## Proteins captured by IOX4-Sepharose versus control beads from human HT29 cell lysate

IOX4, a prolyl hydroxylase inhibitor, was coupled to Sepharose beads and incubated with lysate from HT29 colorectal cancer cells. Control beads carried maleic acid instead of the inhibitor. Proteins retained preferentially by the inhibitor beads are candidate binders of this drug class.

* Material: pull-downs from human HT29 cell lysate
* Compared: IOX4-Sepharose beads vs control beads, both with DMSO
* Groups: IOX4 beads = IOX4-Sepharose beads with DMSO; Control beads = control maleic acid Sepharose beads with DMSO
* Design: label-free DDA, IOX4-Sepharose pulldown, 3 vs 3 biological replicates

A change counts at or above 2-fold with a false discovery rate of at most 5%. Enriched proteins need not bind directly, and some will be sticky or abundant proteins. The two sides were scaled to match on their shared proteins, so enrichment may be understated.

Of 1241 proteins tested, 1 was enriched.

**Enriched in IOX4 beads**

| gene name | name | factor | replicates agreeing |
| --- | --- | --- | --- |
| GSTP1 | Glutathione S-transferase P | 29-fold | 3/3 |

GSTP1, a glutathione S-transferase, is strongly enriched on the inhibitor beads. The intended target PHD2 is not among the enriched proteins, which may reflect its low abundance in the lysate.